== Cbx3 – Chromobox 3 in Rattus norvegicus ==

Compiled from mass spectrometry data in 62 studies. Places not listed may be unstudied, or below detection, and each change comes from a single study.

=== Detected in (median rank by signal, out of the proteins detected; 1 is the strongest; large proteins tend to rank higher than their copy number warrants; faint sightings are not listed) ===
heart primordium	no. 130 of 7200 (1 study)
primitive heart tube	no. 210 of 7100 (1 study)
INS-1 cells	no. 220 of 5000 (1 study)
astrocytes	no. 280 of 3700 (1 study)
retina	no. 130 of 350 (1 study)
ovary	no. 350 of 2400 (1 study)
cultured neuronal cells	no. 660 of 6300 (1 study)
lung	no. 890 of 5100 (1 study)
thymus	no. 780 of 3800 (1 study)
PC12 cells	no. 780 of 3700 (2 studies)
bone marrow mesenchymal stromal cells	no. 1200 of 7300 (1 study)
cortical neurons	no. 1000 of 4700 (1 study)
INS-1E cells	no. 1200 of 6300 (2 studies, 960 to 1500)
RCS cells	no. 930 of 3400 (1 study)
colon	no. 690 of 1800 (1 study)
ependymal cells	no. 560 of 1100 (1 study)
atrial cardiomyocytes	no. 1100 of 4400 (1 study)
cardiomyocytes	no. 1100 of 4000 (3 studies, 600 to 1300)
kidney	no. 1500 of 7300 (3 studies, 1500 to 1600)
medial amygdala	no. 1300 of 4500 (1 study)
cerebral cortex	no. 1200 of 3900 (1 study)
visual cortex	no. 870 of 1900 (1 study)
brain	no. 1400 of 3900 (3 studies, 1200 to 1900)
skeletal muscle	no. 1300 of 3400 (1 study)
cerebellum molecular layer	no. 1800 of 5100 (1 study)
submandibular gland	no. 1700 of 4700 (1 study)
cardiac fibroblasts	no. 1400 of 2800 (1 study)
neurointermediate lobe of pituitary	no. 2300 of 7400 (2 studies, 1200 to 3400)
right atrium	no. 2100 of 5700 (1 study)
spinal dorsal horn	no. 1200 of 1700 (1 study)
heart	no. 1900 of 4400 (5 studies, 540 to 2100)
hippocampus	no. 1900 of 4400 (9 studies, middle half 1300 to 2100)
cardiomyocyte-neuron co-culture	no. 1400 of 2500 (1 study)
right ventricle	no. 2200 of 5300 (1 study)
nucleus accumbens	no. 2300 of 5900 (2 studies, 1400 to 3200)
frontal cortex	no. 2400 of 5800 (2 studies, 2200 to 2500)
left atrium	no. 2400 of 5600 (1 study)
neocortex	no. 1800 of 3300 (1 study)
left ventricle	no. 2500 of 5400 (1 study)
Sertoli cells	no. 2300 of 4400 (1 study)
cerebellar white matter	no. 2500 of 4900 (1 study)
NR8383 cells	no. 2700 of 6000 (1 study)
glomerulus	no. 2900 of 6200 (1 study)
spermatocytes	no. 2500 of 4300 (1 study)
liver	no. 2400 of 3600 (4 studies, 2300 to 3300)
spermatids	no. 2800 of 4200 (1 study)
trigeminal ganglion	no. 3000 of 4800 (1 study)
kidney tubules	no. 3500 of 5900 (1 study)

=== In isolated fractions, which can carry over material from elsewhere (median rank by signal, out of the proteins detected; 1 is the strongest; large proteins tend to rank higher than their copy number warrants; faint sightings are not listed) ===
INS-1E cells, nucleus	no. 160 of 9300 (1 study)
forebrain, nucleus	no. 230 of 850 (1 study)
cultured neuronal cells, culture medium	no. 480 of 2900 (1 study)
INS-1E cells, membranes	no. 1400 of 9300 (1 study)
INS-1E cells, cytoplasm	no. 1300 of 6800 (1 study)
L6 myoblasts, membranes	no. 1300 of 6200 (1 study)

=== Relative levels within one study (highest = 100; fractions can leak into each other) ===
fractions of INS-1E cells: nucleus 100, whole 8, cytoplasm 7, membranes 4

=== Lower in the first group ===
1 day of differentiation vs undifferentiated myoblasts [membrane-enriched fraction of rat L6 myoblast cell line differentiated into myotubes]: 1.4x (n=3)
3 days of differentiation vs undifferentiated myoblasts [membrane-enriched fraction of rat L6 myoblast cell line differentiated into myotubes]: 1.6x (n=3)
7-day myotubes vs undifferentiated myoblasts [membrane-enriched fraction of rat L6 myoblast cell line differentiated into myotubes]: 1.6x (n=3)

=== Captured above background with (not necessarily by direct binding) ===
UV crosslinking vs no UV, after pacSph labelling [streptavidin pull-downs of pacSph-labelled sphingolipid-protein complexes from Sgpl1-knockout rat Ins1E cells]: 3.1x (n=4, technical repeats)

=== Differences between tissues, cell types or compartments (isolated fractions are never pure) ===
cytoplasm vs total lysate [Rattus norvegicus INS-1E cells]: 1.6x lower (n=3)
membrane fraction vs total lysate [Rattus norvegicus INS-1E cells]: 2.2x lower (n=3)
nucleus vs total lysate [Rattus norvegicus INS-1E cells]: 10x higher (n=3)
lung vs kidney [Rattus norvegicus]: 1.6x higher (n=4)

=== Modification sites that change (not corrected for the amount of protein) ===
S93 phosphorylation (Q5RJK5): hyperosmotic stress vs untreated [differentiated rat L6 myotubes]: 15x lower (n=3)
S95 phosphorylation (Q5RJK5): hyperosmotic stress vs untreated [differentiated rat L6 myotubes]: 3.4x higher (n=3)
S99 phosphorylation (Q5RJK5): thapsigargin vs untreated [differentiated rat L6 myotubes]: 27x higher (n=4)